== Rattus norvegicus Steep1, STING ER exit protein ==

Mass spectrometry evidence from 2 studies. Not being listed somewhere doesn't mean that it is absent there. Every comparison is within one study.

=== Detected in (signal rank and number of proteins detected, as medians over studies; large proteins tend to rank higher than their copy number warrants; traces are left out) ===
  NR8383 cells [#3200 of 6000 (1 study)]
  INS-1E cells [#4600 of 10000 (1 study)]

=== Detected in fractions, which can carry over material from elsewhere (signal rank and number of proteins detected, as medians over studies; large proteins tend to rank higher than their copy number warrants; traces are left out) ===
  INS-1E cells, nucleus [#2100 of 9300 (1 study)]

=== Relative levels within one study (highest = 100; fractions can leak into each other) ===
  fractions of INS-1E cells: nucleus 100, cytoplasm 29, whole 21, membranes 6

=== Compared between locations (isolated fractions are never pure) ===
  membrane fraction vs total lysate, in Rattus norvegicus INS-1E cells: 4.2-fold lower (n=3)
  nucleus vs total lysate, in Rattus norvegicus INS-1E cells: 4-fold higher (n=3)